# PC 18:3_20:4

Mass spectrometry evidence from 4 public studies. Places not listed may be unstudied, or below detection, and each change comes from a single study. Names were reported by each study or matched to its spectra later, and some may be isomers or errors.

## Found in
skeletal muscle (Danio rerio) — 1 study
whole body (Haemonchus contortus) — 1 study
heart (Mus musculus) — 1 study

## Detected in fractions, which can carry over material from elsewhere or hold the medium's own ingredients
skeletal muscle, mitochondria (Mus musculus) — 1 study